UACA, Uveal autoantigen with coiled-coil domains and ankyrin repeats, Sus scrofa

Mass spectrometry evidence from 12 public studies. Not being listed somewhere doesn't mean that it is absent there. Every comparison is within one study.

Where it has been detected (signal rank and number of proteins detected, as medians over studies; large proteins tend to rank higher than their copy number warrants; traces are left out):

- endometrium | no. 780 of 5100 (1 study)
- left atrium | no. 970 of 5200 (1 study)
- right atrium | no. 1000 of 5200 (1 study)
- right ventricle | no. 1000 of 5000 (1 study)
- left ventricle | no. 1000 of 5000 (1 study)
- jejunum | no. 1700 of 3500 (1 study)
- lung lower lobe | no. 1800 of 3200 (1 study)
- anterior pituitary cells | no. 2600 of 6400 (1 study)
- longissimus dorsi muscle | no. 2400 of 5100 (1 study)
- lung | no. 2300 of 4600 (1 study)
- lung upper lobe | no. 1900 of 2900 (1 study)
- pancreatic ductal organoids | no. 3300 of 8300 (1 study)
- granulosa cells | no. 2500 of 4300 (1 study)
- pancreas | no. 3600 of 6500 (2 studies, 3600 to 3700)
- lung | no. 3700 of 6100 (1 study)